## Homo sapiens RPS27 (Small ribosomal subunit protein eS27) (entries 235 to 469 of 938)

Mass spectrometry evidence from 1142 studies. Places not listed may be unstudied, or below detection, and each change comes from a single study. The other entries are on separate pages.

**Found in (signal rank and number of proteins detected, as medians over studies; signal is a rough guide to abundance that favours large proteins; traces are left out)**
CCRF-CEM cells	#540 of 3600 (1 study)
ovarian tumor	#810 of 8100 (2 studies, 440 to 1200)
ovary	#540 of 3600 (2 studies, 490 to 600)
AML cells	#690 of 5800 (4 studies, 530 to 2000)
BT-474 cells	#820 of 8000 (2 studies, 750 to 890)
Caki-2 cells	#530 of 3300 (1 study)
conventional CD4+ T cells	#500 of 3000 (1 study)
A1847 cells	#620 of 4400 (1 study)
kidney organoids	#580 of 3800 (2 studies, 520 to 630)
KM12 cells	#690 of 5500 (2 studies, 160 to 1200)
HCT116 cells	#670 of 5100 (30 studies, middle half 390 to 1100)
MCF10A cells	#550 of 3400 (9 studies, middle half 240 to 1000)
MDA-MB-231 cells	#610 of 4100 (34 studies, middle half 360 to 1600)
U-87 MG cells	#680 of 5200 (4 studies, 450 to 1300)
ALL-SIL cells	#540 of 3300 (1 study)
colorectal tumor	#680 of 5100 (4 studies, 410 to 1100)
SiHa cells (Homo sapiens with Human papillomavirus type 16)	#590 of 3900 (1 study)
Huh1 cells	#730 of 5900 (2 studies, 330 to 1100)
Caki-1 cells	#500 of 2800 (2 studies)
tumor pericytes	#710 of 5600 (1 study)
BxPC-3 cells	#560 of 3300 (3 studies, 370 to 560)
bronchial epithelial cells	#650 of 4600 (2 studies, 500 to 800)
bronchial epithelial cells (Homo sapiens with Severe acute respiratory syndrome coronavirus 2)	#700 of 5400 (1 study)
HK-2 cells (Homo sapiens with Severe acute respiratory syndrome coronavirus 2)	#640 of 4300 (1 study)
SCC61 cells	#560 of 3300 (1 study)
THP-1 cells (Homo sapiens with Mycobacterium marinum)	#540 of 3100 (1 study)
frontal lobe	#530 of 3000 (1 study)
ECRF24 cells	#570 of 3300 (1 study)
monocyte-derived dendritic cells	#460 of 2100 (1 study)
NB4 cells	#700 of 4900 (2 studies, 550 to 850)
SK-MEL-28 cells	#840 of 7000 (2 studies, 520 to 1200)
bronchial epithelial cells (Homo sapiens with Severe acute respiratory syndrome-related coronavirus)	#740 of 5400 (1 study)
thymus	#560 of 3100 (1 study)
CD8+ T cells	#490 of 2400 (4 studies, 280 to 720)
Kasumi-1 cells	#680 of 4500 (3 studies, 430 to 1300)
NCI-H1975 cells	#560 of 3000 (1 study)
QH cells	#600 of 3500 (1 study)
NCI-H838 cells	#570 of 3100 (1 study)
iPS cells	#820 of 6600 (2 studies, 340 to 1300)
PEER cells	#590 of 3400 (1 study)
HBEC3-KT cells	#690 of 4600 (1 study)
EBC-1 cells	#720 of 5000 (2 studies, 280 to 1200)
MKN cells	#480 of 2200 (1 study)
esophagus	#650 of 4000 (4 studies, 180 to 1400)
Hs 766T cells	#500 of 2400 (2 studies, 470 to 530)
SUP-T1 cells	#570 of 3100 (1 study)
patient-derived tumoroids	#840 of 6600 (1 study)
AMO-1 cells	#650 of 3900 (2 studies, 610 to 680)
Ewing sarcoma cells	#890 of 7300 (1 study)
gingival epithelial cells	#350 of 1100 (1 study)
OCI cells	#570 of 2900 (1 study)
LNCaP cells	#650 of 3700 (4 studies, 400 to 2100)
AsPC-1 cells	#610 of 3200 (2 studies, 590 to 630)
monocyte-derived macrophages	#760 of 5000 (6 studies, 530 to 1300)
CD4+ T cells	#780 of 5200 (4 studies, 570 to 1300)
HL-60 cells	#800 of 5400 (5 studies, 440 to 1400)
iPSC-derived midbrain dopaminergic neurons	#910 of 6800 (2 studies, 560 to 1300)
SQ20B cells	#620 of 3200 (1 study)
HPAC cells	#520 of 2200 (2 studies, 360 to 680)
femoral artery	#670 of 3600 (1 study)
AC16 cells (Homo sapiens with Severe acute respiratory syndrome coronavirus 2)	#730 of 4400 (1 study)
HEK293T cells (Homo sapiens with Human immunodeficiency virus 1)	#310 of 800 (1 study)
regulatory T cells	#620 of 3100 (1 study)
HUVEC-CS cells	#860 of 5900 (1 study)
SU.86.86 cells	#1000 of 7900 (1 study)
aortic smooth muscle cells	#820 of 5300 (1 study)
CFPAC-1 cells	#530 of 2200 (2 studies, 380 to 670)
ACH-3P cells	#580 of 2600 (1 study)
KARPAS-45 cells	#660 of 3400 (1 study)
interventricular septum	#840 of 5400 (1 study)
breast tumor	#730 of 3900 (6 studies, 380 to 2800)
adipose-derived stem cells	#640 of 3100 (1 study)
umbilical cord blood	#540 of 2200 (1 study)
H4 cells	#840 of 5100 (1 study)
amniotic fluid cells	#610 of 2700 (1 study)
Expi293F cells	#690 of 3400 (1 study)
naive B cells	#680 of 3300 (2 studies, 600 to 770)
SiHa cells	#450 of 1400 (1 study)
cholangiocytes	#1000 of 7500 (1 study)
U2OS cells	#830 of 4800 (18 studies, middle half 480 to 1200)
HPB-ALL cells	#680 of 3200 (1 study)
myoblasts	#620 of 2700 (2 studies, 520 to 710)
SCC-25 cells	#680 of 3300 (1 study)
bone marrow reticulocytes	#500 of 1700 (1 study)
myoblasts (Homo sapiens with Zika virus)	#690 of 3300 (1 study)
UM-UC-3 cells	#780 of 4100 (2 studies, 410 to 1100)
skin fibroblasts	#760 of 4000 (8 studies, middle half 470 to 1000)
thyroid gland	#640 of 2800 (2 studies, 420 to 870)
LN-229 cells	#540 of 2000 (2 studies, 420 to 650)
Caco-2 cells	#880 of 5200 (5 studies, 620 to 2200)
endometrium	#770 of 4000 (1 study)
HepaRG cells	#580 of 2200 (2 studies, 530 to 620)
dermal fibroblasts	#740 of 3700 (6 studies, 340 to 1200)
HAP1 cells	#1000 of 7000 (9 studies, middle half 260 to 1700)
pheochromocytoma cells	#740 of 3600 (1 study)
C-28/I2 cells	#760 of 3800 (1 study)
A549 cells (Homo sapiens with Severe acute respiratory syndrome coronavirus 2)	#830 of 4500 (3 studies, 150 to 2100)
pancreatic stellate cells	#400 of 1000 (1 study)
HSMM-C3 cells	#800 of 4100 (1 study)
thoracic aorta	#1000 of 6800 (1 study)
KYSE-270 cells	#1100 of 8300 (1 study)
granulosa cells	#790 of 4000 (2 studies, 590 to 990)
HFE cells	#520 of 1700 (1 study)
mesenchymal stem cells	#870 of 4800 (4 studies, 110 to 4300)
3D bone model	#740 of 3300 (1 study)
MUTZ-3 cells	#830 of 4200 (1 study)
2102Ep cells	#730 of 3200 (1 study)
HEK293A cells	#850 of 4400 (1 study)
metastatic pancreatic ductal adenocarcinoma tumor	#1100 of 7000 (1 study)
monocyte-derived mature dendritic cells (Homo sapiens with Human alphaherpesvirus 1)	#810 of 3900 (1 study)
differentiated neural progenitor cells	#1000 of 5900 (1 study)
CA1 region of hippocampus	#950 of 5300 (1 study)
mature monocyte-derived dendritic cells (Homo sapiens with human herpesvirus 1)	#800 of 3800 (1 study)
cerebral organoids	#960 of 5400 (5 studies, 230 to 1200)
SNU-475 cells	#420 of 1000 (1 study)
reticulocytes	#450 of 1200 (1 study)
monocyte-derived mature dendritic cells	#830 of 3900 (1 study)
colon	#870 of 4300 (6 studies, 440 to 1300)
WM-266-4 cells	#660 of 2500 (1 study)
kidney tubular epithelial cells	#1300 of 9200 (1 study)
B cells	#590 of 2000 (1 study)
WPMY-1 cells	#740 of 3100 (1 study)
bone marrow-derived mesenchymal stromal cells	#340 of 650 (1 study)
Capan-2 cells	#670 of 2400 (3 studies, 350 to 820)
A549 cells (Homo sapiens with Human adenovirus C serotype 5)	#1000 of 5600 (1 study)
neuroblastoma cells	#390 of 800 (1 study)
B-ALL cells	#580 of 1800 (1 study)
CD34+ bone marrow cells	#880 of 4100 (1 study)
tonsil	#830 of 3600 (2 studies, 280 to 1400)
mature monocyte-derived dendritic cells	#850 of 3800 (1 study)
LS180 cells	#1400 of 11000 (1 study)
organotypic epidermis	#1100 of 6700 (1 study)
GSC456 glioblastoma stem cells	#1200 of 7000 (1 study)
monocytes	#770 of 3100 (2 studies, 650 to 890)
bile duct	#420 of 880 (1 study)
dermal lymphatic endothelial cells	#960 of 4600 (1 study)
pancreatic islets	#1000 of 5200 (2 studies, 920 to 1100)
HFE145 cells	#700 of 2400 (1 study)
EA.hy926 cells	#1300 of 7900 (2 studies, 810 to 1700)
skin	#840 of 3400 (9 studies, middle half 530 to 1000)
HUVEC	#810 of 3200 (4 studies, 540 to 1200)
macrophages	#900 of 3900 (1 study)
COR-L24 cells	#1300 of 8500 (1 study)
BPH1 cells	#580 of 1600 (1 study)
SeAx cells	#850 of 3500 (1 study)
1321N1 cells	#1500 of 11000 (1 study)
prostate tumor xenograft	#570 of 1500 (1 study)
HFFF2 cells (Homo sapiens with Human betaherpesvirus 5)	#1200 of 6800 (1 study)
heart	#960 of 4200 (3 studies, 630 to 1500)
TT cells	#1300 of 8100 (1 study)
tumor-associated macrophages	#1000 of 4700 (2 studies, 980 to 1000)
adipocytes	#910 of 3700 (2 studies, 500 to 1300)
LOUCY cells	#900 of 3600 (1 study)
HSC-6 cells	#850 of 3200 (1 study)
SW480 and SW620 cells	#900 of 3700 (1 study)
AML blasts	#1100 of 5000 (1 study)
hCMEC/D3 cells	#1100 of 5500 (2 studies, 320 to 1900)
CHP-212 cells	#660 of 1900 (1 study)
PANC-1 and stellate cell co-culture	#710 of 2200 (1 study)
meibomian gland carcinoma cells	#930 of 3800 (1 study)
amnion	#700 of 2100 (1 study)
hepatic progenitor cells	#880 of 3400 (1 study)
epidermal keratinocytes	#830 of 2900 (3 studies, 310 to 1300)
exocrine pancreas parenchyma	#760 of 2500 (1 study)
SaOS-2 cells	#1100 of 5400 (2 studies, 1000 to 1200)
embryoid bodies	#1100 of 4700 (1 study)
451Lu cells	#970 of 4000 (1 study)
glomeruli	#970 of 4000 (2 studies, 960 to 990)
NUGC cells	#730 of 2200 (1 study)
testicular peritubular cells	#530 of 1200 (1 study)
peripheral blood leukocytes	#990 of 4100 (1 study)
KMS-34 cells	#1100 of 4700 (1 study)
N/TERT keratinocytes	#1100 of 4700 (1 study)
U1 cells (Homo sapiens with Human immunodeficiency virus 1)	#1300 of 6400 (1 study)
TIG-3 cells	#1300 of 6700 (1 study)
GP2d cells	#1300 of 6200 (1 study)
colon organoids	#1200 of 5400 (2 studies, 1000 to 1300)
LM3 cells	#1200 of 5300 (1 study)
Calu-3 cells	#1400 of 7400 (2 studies, 400 to 2400)
hTERT-BJ-5ta fibroblasts	#780 of 2300 (1 study)
MDA-MB-468 cells	#1200 of 5400 (4 studies, 460 to 3400)
dental pulp stem cells	#1100 of 4400 (1 study)
blood	#960 of 3400 (1 study)
glioblastoma cells	#1200 of 5000 (4 studies, 270 to 3200)
monocyte-derived mature dendritic cells (Homo sapiens with Human alphaherpesvirus 2)	#1000 of 3900 (1 study)
HFF-1 cells	#1300 of 6500 (2 studies, 1200 to 1400)
ovarian carcinoma	#1100 of 4400 (1 study)
olfactory bulb	#960 of 3300 (1 study)
LNCaP-abl cells	#720 of 1900 (1 study)
SUM159PT cells	#1300 of 6400 (3 studies, 85 to 2800)
frontal cortex	#1200 of 5300 (2 studies, 1000 to 1400)
MOLT-4 cells	#1200 of 5600 (2 studies, 960 to 1500)
neuroepithelial stem cells	#950 of 3200 (1 study)
HCCLM3 cells	#1300 of 5800 (1 study)
HepAD38 cells	#1100 of 4400 (1 study)
honeycomb cyst airway	#1000 of 3500 (1 study)
SUIT-2.028 cells	#720 of 1700 (1 study)
melanoma	#1500 of 7300 (3 studies, 220 to 3400)
high-grade glioma	#1000 of 3500 (2 studies, 930 to 1100)
U251 cells	#1300 of 5700 (2 studies, 600 to 2000)
brain	#1200 of 4900 (4 studies, 860 to 1700)
rectal cancer	#1100 of 4000 (1 study)
coronary artery smooth muscle cells	#1100 of 3800 (1 study)
liver	#1200 of 4800 (14 studies, middle half 840 to 1700)
NCI-H1568 cells	#1500 of 7200 (1 study)
colorectal adenoma	#1300 of 5200 (2 studies, 1200 to 1400)
retinal pigment epithelium	#1500 of 7100 (1 study)
pancreatic tumor	#1600 of 7600 (3 studies, 990 to 2900)
induced neurons	#1400 of 5900 (3 studies, 400 to 1700)
CD8+ T cell clones	#960 of 2800 (1 study)
tumor interstitial fluid	#860 of 2200 (1 study)
OE19 cells	#1000 of 3200 (1 study)
fibroblasts (Homo sapiens with human cytomegalovirus)	#1500 of 6600 (1 study)
RT-112 cells	#920 of 2600 (2 studies, 480 to 1400)
BJ-5ta cells	#1500 of 6400 (1 study)
naive pluripotent stem cells	#1200 of 4300 (1 study)
thyroid	#830 of 2000 (2 studies, 700 to 970)
lung	#990 of 2900 (6 studies, 560 to 3600)
craniopharyngioma	#1100 of 3600 (1 study)
MKN45 cells	#940 of 2400 (1 study)
HFFF-TERT fibroblasts (Homo sapiens with human cytomegalovirus)	#1400 of 5800 (1 study)
SK-HEP-1 cells	#1200 of 3600 (1 study)
tear fluid	#1100 of 3000 (3 studies, 830 to 1200)
bladder cancer cell lines	#1300 of 4900 (1 study)
MCF7-TR cells	#690 of 1300 (1 study)
oral squamous cell carcinoma tissue	#790 of 1700 (1 study)
N/TERT-1 keratinocytes	#1600 of 6900 (1 study)
thrombus	#930 of 2300 (1 study)
placenta	#970 of 2500 (1 study)
H1792 cells	#1000 of 2900 (1 study)
bronchoalveolar lavage fluid	#1100 of 3300 (2 studies, 970 to 1300)
intestine	#950 of 2400 (2 studies, 660 to 1200)
glioblastoma stem cells	#1100 of 3400 (1 study)
iPSC-derived podocytes	#1100 of 3400 (1 study)
KM12L4a cells	#1500 of 5600 (1 study)